**PF3D7_0525800 – Inner membrane complex protein 1g, putative, Plasmodium falciparum**

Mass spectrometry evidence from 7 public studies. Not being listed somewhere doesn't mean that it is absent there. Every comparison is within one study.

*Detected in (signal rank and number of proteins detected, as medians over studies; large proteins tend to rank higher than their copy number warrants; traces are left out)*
- gametocytes	rank 37 of 4300 (1 study)
- cultured cells (Plasmodium falciparum with Homo sapiens)	rank 42 of 2500 (1 study)
- cultured cells	rank 640 of 3500 (3 studies, 250 to 1100)
- asexual blood stage (Plasmodium falciparum with Homo sapiens)	rank 3000 of 5900 (1 study)

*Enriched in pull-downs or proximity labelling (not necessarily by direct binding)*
- PhIL1-BirA-GFP with biotin vs wild-type 3D7 with biotin, in streptavidin pull-downs from Plasmodium falciparum PfPhIL1-BirA-GFP blood-stage parasites vs streptavidin pull-downs from Plasmodium falciparum 3D7 blood-stage parasites: 14-fold (n=2)
- PhIL1-BirA-GFP with biotin vs wild-type 3D7 with biotin, in streptavidin pull-downs from Plasmodium falciparum PfPhIL1-BirA-GFP blood-stage parasites, biotinylated peptide eluate vs streptavidin pull-downs from Plasmodium falciparum 3D7 blood-stage parasites, biotinylated peptide eluate: 14-fold (n=2)
- PfSAMS-GFP-BirA pull-down vs wild-type NF54 control pull-down, in streptavidin pull-downs from schizont-stage Plasmodium falciparum NF54 parasites cultured in human erythrocytes: 15-fold (n=3)